USP19 Uncharacterized protein in Gallus gallus [A0A1D5NWW3]

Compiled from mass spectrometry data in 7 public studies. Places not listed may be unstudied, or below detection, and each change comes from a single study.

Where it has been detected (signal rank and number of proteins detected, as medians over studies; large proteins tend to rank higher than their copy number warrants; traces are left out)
bursa of Fabricius (Gallus gallus with Reticuloendotheliosis virus); no. 1800 of 5600 (1 study)
midbrain; no. 1900 of 5800 (1 study)
DT40 cells; no. 2100 of 5100 (2 studies, 2000 to 2100)
chondrogenic micromass culture; no. 3600 of 5900 (1 study)
liver; no. 3400 of 5300 (1 study)

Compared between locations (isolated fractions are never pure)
migrasomes (collagen) vs cell body [Gallus gallus embryo cells]: 1.7x lower (n=3)